# Mus musculus Rho GTPase-activating protein 18 (Arhgap18) [Q8K0Q5]

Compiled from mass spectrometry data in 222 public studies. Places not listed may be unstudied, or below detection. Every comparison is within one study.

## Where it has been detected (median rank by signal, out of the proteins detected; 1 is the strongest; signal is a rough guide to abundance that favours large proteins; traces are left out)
muscle stem cells: #550 of 6900 (1 study)
mast cells: #540 of 6600 (1 study)
spinal cord neural stem cells: #750 of 5400 (1 study)
MutuDC cells: #1000 of 6400 (1 study)
Hoxb8-FL cells: #700 of 2600 (1 study)
T-cell blasts: #940 of 4100 (1 study)
glomeruli: #1600 of 9700 (1 study)
LLC cells: #1300 of 5500 (1 study)
preosteoclasts: #1300 of 5600 (1 study)
spinal cord stem cell cultures: #1600 of 7700 (1 study)
γδT17 cells: #1400 of 6100 (1 study)
IMG microglial cells: #1600 of 7700 (2 studies, 500 to 2700)
ML-1 cells: #1500 of 7000 (1 study)
granulosa cells: #1100 of 3200 (1 study)
gonadal white adipocytes: #1800 of 7600 (1 study)
podocytes: #1200 of 3500 (1 study)
lung adenocarcinoma cells: #1500 of 5500 (1 study)
hematopoietic progenitor cells: #1800 of 6600 (1 study)
B16-F10 cells: #2000 of 7400 (1 study)
NIH-3T3 cells: #1900 of 5700 (3 studies, 1600 to 2500)
Hoxb8-derived macrophages: #1800 of 5100 (2 studies, 1600 to 2000)
embryo head: #2200 of 7400 (1 study)
bone marrow-derived macrophages: #1900 of 5100 (11 studies, middle half 1400 to 2100)
monocytic MDSCs: #1100 of 1900 (1 study)
glomerulus: #2100 of 6100 (3 studies, 1700 to 2700)
blood progenitor cells: #2600 of 8300 (1 study)
lymph node T cells: #2400 of 7000 (1 study)
kidney glomerulus: #2700 of 8800 (1 study)
macrophages: #2100 of 5500 (2 studies, 1500 to 2800)
alveolar type 2 cells: #1800 of 3700 (1 study)
GT1-7 cells: #1800 of 3700 (1 study)
cytotoxic T cells: #2400 of 6600 (5 studies, 2300 to 3200)
intestine: #2600 of 7600 (3 studies, 2500 to 3600)
visceral adipose tissue: #2800 of 8700 (1 study)
Th2 cells: #2600 of 7200 (2 studies, 2500 to 2700)
gastric epithelial cells: #2100 of 4400 (1 study)
colon epithelial cells: #2600 of 6800 (3 studies, 2500 to 3100)
cortical GFP-negative cells: #1800 of 3200 (1 study)
natural killer cells: #2200 of 4600 (2 studies, 1900 to 2400)
adipose tissue: #2600 of 6500 (1 study)
peritoneal mast cells: #2200 of 4700 (1 study)
activated splenocytes: #2400 of 5000 (1 study)
subcutaneous adipose tissue: #3100 of 8700 (1 study)
kidney tubules: #2600 of 6100 (2 studies, 2400 to 2800)
kidney: #2600 of 5900 (16 studies, middle half 2000 to 2900)
pancreatic cancer organoids: #2400 of 5100 (1 study)
ileum: #2700 of 6100 (1 study)
osteoclasts: #2000 of 3400 (1 study)
preMegE bone marrow progenitors: #2200 of 4200 (1 study)
Hepa 1-6 cells: #3000 of 7800 (1 study)
forebrain: #3000 of 7600 (1 study)
B16 cells: #2600 of 5600 (1 study)
heart: #2600 of 5200 (6 studies, 1800 to 3300)
skeletal muscle: #2700 of 5600 (2 studies, 1500 to 3900)
KPK cells: #2200 of 3700 (1 study)
spleen: #3200 of 7500 (9 studies, middle half 2200 to 4200)
lung: #3000 of 6800 (10 studies, middle half 2300 to 3700)
cortical astrocytes: #3000 of 6500 (1 study)
T cells: #3100 of 6800 (2 studies, 2200 to 3900)
Y1 cells: #2200 of 3400 (1 study)
jejunum: #3300 of 7600 (2 studies, 2600 to 4100)
distal colon: #2900 of 6000 (1 study)
alveolar macrophages: #2400 of 4000 (1 study)
bone marrow: #3300 of 7600 (2 studies, 3200 to 3500)
right atrium: #2800 of 5500 (2 studies, 2200 to 3400)
brain endothelial cells: #2900 of 5500 (3 studies, 1000 to 3300)
intestinal organoids: #2800 of 5300 (2 studies, 2600 to 3000)
CD4+ T cells: #3300 of 7100 (6 studies, 2900 to 4600)
AML cells: #3000 of 5600 (1 study)
left atrium: #2900 of 5300 (2 studies, 2400 to 3400)
hepatoma cells: #3700 of 8600 (1 study)
spinal cord macrophages: #3700 of 8400 (1 study)
preCFU-E bone marrow progenitors: #2700 of 4400 (1 study)
lung fibroblasts: #3400 of 7100 (1 study)
reprogrammed hepatocytes: #2500 of 3800 (1 study)
activated CD4+ T cells: #2800 of 4800 (1 study)
liver endothelial cells: #2600 of 4100 (1 study)
epididymal white adipose tissue: #2800 of 4800 (3 studies, 1300 to 3300)
proximal colon: #3200 of 5900 (1 study)
splenic red pulp macrophages: #3300 of 6400 (1 study)
RAW264.7 cells: #3100 of 5700 (2 studies, 2500 to 3800)
diaphragm: #3300 of 6100 (1 study)
gonadal adipose tissue: #3300 of 6400 (1 study)
immortalized bone marrow-derived macrophages: #2800 of 4400 (1 study)
bone marrow pro/pre-B cells: #2700 of 4200 (1 study)
testis: #3700 of 7800 (4 studies, 3300 to 4100)
immortalized macrophages: #3000 of 4900 (1 study)
right ventricle: #3000 of 4900 (2 studies, 2500 to 3400)
peritoneal macrophages: #3500 of 6800 (1 study)
lung neutrophils: #2700 of 3800 (1 study)
small intestine: #3300 of 6000 (2 studies, 3300 to 3400)
peritoneal exudate cells: #3000 of 4700 (1 study)
brown adipose tissue: #3200 of 5300 (6 studies, 1200 to 3700)
CD8+ T cells: #3600 of 6900 (6 studies, 2300 to 5500)
N9 microglia: #3500 of 6300 (1 study)
liver: #3600 of 6800 (17 studies, middle half 3300 to 4200)
colon: #4200 of 8800 (3 studies, 4100 to 4500)
liver sinusoidal endothelial cells: #3600 of 6500 (1 study)
embryonic fibroblasts: #3700 of 6900 (7 studies, 2800 to 5600)
cultured microglia: #3800 of 7000 (1 study)
sciatic nerve: #3700 of 6700 (2 studies, 3200 to 4200)
heart left ventricle: #3200 of 5000 (3 studies, 2200 to 3300)
Th17 cells: #3600 of 6000 (1 study)
stomach: #4000 of 7700 (3 studies, 3700 to 4300)
ovary: #3800 of 6900 (2 studies, 3300 to 4400)
neocortex: #3300 of 5100 (1 study)
cardiac outflow tract: #3700 of 6200 (1 study)
forearm bone: #3800 of 6400 (1 study)
femur: #3700 of 6200 (1 study)
subcutaneous white adipose tissue: #3700 of 6100 (3 studies, 2700 to 3700)
C2C12 cells: #3700 of 6100 (2 studies, 2900 to 4500)
pancreas: #4100 of 7400 (2 studies, 3700 to 4500)
brain: #4800 of 10000 (2 studies, 3600 to 5900)
iKras PDAC cells: #3400 of 5100 (1 study)
pancreatic epithelial cells: #3600 of 5400 (1 study)
BV-2 cells: #4400 of 8100 (1 study)
blood myeloid cells: #3900 of 6000 (1 study)
MIN6 cells: #4600 of 8300 (1 study)
skin fibroblasts: #3700 of 5400 (1 study)
colon epithelium (Mus musculus with Citrobacter rodentium): #4100 of 6300 (1 study)
B cells: #4400 of 7000 (2 studies, 4000 to 4700)
pelvis: #4100 of 6100 (1 study)
microglia: #4400 of 7200 (4 studies, 3500 to 4700)
pancreatic islets: #4900 of 8400 (3 studies, 3500 to 4900)
thymus: #4800 of 8000 (1 study)
pancreatic cancer cells: #4700 of 7100 (1 study)

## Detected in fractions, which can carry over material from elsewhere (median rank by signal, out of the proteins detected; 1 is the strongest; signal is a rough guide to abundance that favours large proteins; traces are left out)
T-cell blasts, T-cell immunological synaptosomes: #360 of 3300 (1 study)
T-cell blasts, exosomes: #720 of 3100 (1 study)
bone marrow, cytoplasm: #1400 of 8000 (1 study)

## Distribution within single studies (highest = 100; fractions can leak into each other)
podocytes 100, mesangial cells 15, glomerular endothelial cells 5
kidney 100, liver 38, brain 24
fractions of 4T1 cells: large extracellular vesicles 100, small extracellular vesicles 84, motile vesicles 36, 2800 g pellet 36, down to blebbisomes 32

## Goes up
TLR9 ligand added vs none, in wild-type B cells stimulated with anti-IgM and anti-CD40 — splenic CD23+ B cells from mice, purified and stimulated in vitro — 2.7x (n=4)
TLR9 ligand added vs none, in Rock1 knockout B cells stimulated with anti-IgM and anti-CD40 — splenic CD23+ B cells from mice, purified and stimulated in vitro — 2.7x (n=4)
PD184352 (2 uM) vs no inhibitor, both GP33-stimulated for 24 h — CD8 T cells sorted from lymph nodes of P14 TCR-transgenic mice after in vitro peptide stimulation — 1.5x (n=3)
Kras G12D induction (doxycycline 24 h) vs uninduced — organic phase (non-RNA-bound) protein fraction (OOPS) of mouse iKras pancreatic ductal adenocarcinoma cells — 2.5x (n=8)
differentiated enterocyte-like state (Wnt inhibition with IWP-2) vs crypt-like state (Wnt stimulation with CHIR99021) — mini-gut organoids grown from mouse Lgr5+ intestinal stem cells in Matrigel — 2.3x (n=3)
differentiated (Wnt inhibition, IWP-2) vs crypt-like (Wnt stimulation, CHIR99021) — mini-gut organoids grown in Matrigel from mouse Lgr5+ intestinal stem cells — 2.2x (n=3)
4-OHT-induced Cdk8 deletion (Cdk8/19 knockout) vs ethanol vehicle — small intestinal organoids from VillinCreER T2 Cdk8 flox/flox Cdk19 knockout mice — 1.8x (n=3)
hepatocyte-specific HyD-LIR-Venus expression (Alb-Cre) vs HyD-LIR flox/flox control without Cre — livers of 5-week-old HyD-LIR flox/flox mice — 2.9x
CCl4 vs olive oil control — liver of male C57BL/6 mice — 1.5x (n=3)
hepatocyte-specific Atg7 knockout vs control — cytoplasmic fraction of livers from 3-month-old C57BL/6 mice — 4.4x
hepatocyte Atg7 knockout with p62 S351A vs control — cytoplasmic fraction of livers from 3-month-old C57BL/6 mice — 3.2x
high-fat diet vs normal chow diet — liver of mice — 1.6x (n=8)
tirapazamine-resistant subline (kept in 5 µM tirapazamine) vs parental line — mouse MH22a hepatoma cells — 4.4x (n=3)
beta-cell Vps41 knockout vs floxed control — pancreatic islets of female mice — 1.9x (n=3)
high-fat diet vs control diet — subcutaneous white adipose tissue of adult male C57BL/6 mice — 1.6x (n=6)
high-fat diet in low responders vs control diet — subcutaneous white adipose tissue of adult male C57BL/6 mice — 1.6x (n=5)
NHWD870 (4 mg/kg, 3 weeks) vs untreated — testis of six-week-old male C57 mice — 1.4x (n=3)

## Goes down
activated vs naive — primary B cells from mouse lymph nodes — 15x (n=3)
LPS and IL-4 (24 h) vs naive — CD19+ B cells sorted from lymph nodes of adult C57BL/6 mice — 6.5x (n=3)
anti-CD40 + IL-4 (40 h) vs naive — B cells purified from lymph nodes of adult C57BL/6 mice — 69x (n=3)
anti-IgM (40 h) vs naive — B cells purified from lymph nodes of adult C57BL/6 mice — 16x (n=3)
anti-IgM + anti-CD40 (40 h) vs naive — B cells purified from lymph nodes of adult C57BL/6 mice — quantified only in naive (n=3)
anti-IgM + IL-4 (40 h) vs naive — B cells purified from lymph nodes of adult C57BL/6 mice — 32x (n=3)
leukemia with heterozygous mutant IL7R vs control pro/pre-B cells — sorted CD45-intermediate B220-intermediate IgM-negative pro- and pre-B cell precursors from bone marrow of mice — 1.9x (n=3)
Igf2 GGCT motif deletion vs wild type — C2C12 mouse myoblast cell lysates — 2x
CD3/CD28 activation for 24 h vs non-stimulated, empty vector — primary CD4+ T cells from mice transduced with an empty vector — 1.9x (n=4)
CD3/CD28 activation for 48 h vs non-stimulated, empty vector — primary CD4+ T cells from mice transduced with an empty vector — 2.3x (n=4)
CD3/CD28 stimulation for 48 h vs not stimulated, Foxk1 knockout — CD8+ T cells from wild-type mice — 1.6x (n=4)
wild-type C. rodentium-attached cells (6 dpi) vs uninfected — EpCAM+ colonic epithelial cells sorted from distal colon of C57BL/6 mice — 1.5x (n=3)
CRM12 C. rodentium-attached cells (6 dpi) vs uninfected — EpCAM+ colonic epithelial cells sorted from distal colon of C57BL/6 mice — 1.7x (n=3)
CYLD-deficient vs wild-type, day 4 of reprogramming — mouse embryonic fibroblasts and early iPSC colonies during reprogramming with Yamanaka factors — 2.4x (n=3)
4 weeks high-fat diet then 4 weeks chow vs 8 weeks regular chow — epididymal visceral white adipose tissue of mice — 2x (n=5)
day 4 neutrophils vs day 0 progenitors, control cells — neutrophils differentiated from mouse Hoxb8 cells for 4 days vs mouse Hoxb8 cell-derived progenitors, before differentiation — 1.7x (n=3)
LPS (24 h) vs untreated, in wild type cells — immortalized adult-derived mouse microglial (IMG) cells — 1.8x (n=3)
LPS (24 h) vs untreated, in Kdm5b knockout cells — immortalized adult-derived mouse microglial (IMG) cells — 1.5x (n=3)
LPS (24 h) vs untreated, in MARCKS knockout cells — immortalized mouse macrophages with CRISPR MARCKS knockout — 1.7x (n=3)
wild-type Citrobacter rodentium infection vs uninfected — intestinal epithelial cells isolated from the colon of mice — 1.4x (n=2)
NPLC0393 vs no NPLC0393, both with CCl4 — liver of male C57BL/6 mice — 1.5x (n=3)
4 weeks vs 1 week of age — liver of C57BL/6J mice — 1.5x (n=10)
old (24 months) vs young (3 months) — whole lung of C57BL/6 mice — quantified only in young (n=4)
IL-4 and IL-33 vs untreated — cultured primary mouse mast cells — 1.5x (n=4)
CpG vs mock — MutuDC dendritic cell line from mouse — 1.8x (n=3)
E15.5 vs E14 — neocortex lysate of CD-1 mice — 1.8x (n=3)
valinomycin vs vehicle — mouse NIH-3T3 fibroblasts — quantified only in DMSO control (n=3)
BB94 vs DMSO — conditioned medium of cultured pancreatic cancer cells derived from KPCP mouse tumors — 1.5x (n=3)
IFN-γ and LPS (24 h) vs untreated — mouse RAW264.7 macrophage cell line — 2.9x (n=3, technical repeats)

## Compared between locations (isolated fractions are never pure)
MoVes vs small EVs — extracellular vesicles from mouse 4T1 breast cancer cells — 2.1x lower (n=3)
MoVes vs large EVs — extracellular vesicles from mouse 4T1 breast cancer cells — 3.2x lower (n=3)
kidney vs brain — Mus musculus — 4.1x higher (n=2)
kidney vs liver, ZT4 — Mus musculus nuclear extract — 4.3x higher (n=3)
kidney vs liver, ZT7 — Mus musculus nuclear extract — 4.7x higher (n=3)
kidney vs liver, ZT10 — Mus musculus nuclear extract — 2.9x higher (n=3)
liver vs brain — Mus musculus — 1.6x higher (n=2)
lung vs liver, ZT7 — Mus musculus nuclear extract — 4.7x higher (n=3)
lung vs liver, ZT10 — Mus musculus nuclear extract — 2.5x higher (n=3)
pDC vs cDC1 — Mus musculus — 3.6x lower (n=4)
podocytes vs endothelial cells — Mus musculus — 16x higher (n=5)
TIS vs parental cell lysate — Mus musculus T-cell blasts — 6x higher (n=3)
exosomes vs parental cell lysate — Mus musculus T-cell blasts — 3x higher (n=3)
TIS vs parental cell lysate — Mus musculus T-cell blasts — 5x higher (n=3)
exosomes vs parental cell lysate — Mus musculus T-cell blasts — 2x higher (n=3)

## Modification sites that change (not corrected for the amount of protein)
S65 phosphorylation (Q8K0Q5): 32 °C vs 37 °C, both in 350 mOsm/l medium — quiescent primary lung fibroblasts from mice, grown to confluence in culture — 1.6x lower (n=2)
S68 phosphorylation (Q8K0Q5): 32 °C vs 37 °C, both in 350 mOsm/l medium — quiescent primary lung fibroblasts from mice, grown to confluence in culture — 1.5x lower (n=2)
Y41 phosphotyrosine (Q8K0Q5): Fgfr2 lacking exon 18 vs full-length Fgfr2 — mouse NMuMG mammary epithelial cells stably expressing the indicated construct — 3.5x lower (n=3)
Y44 phosphotyrosine (Q8K0Q5): Fgfr2 lacking exon 18 vs full-length Fgfr2 — mouse NMuMG mammary epithelial cells stably expressing the indicated construct — 2.4x lower (n=3)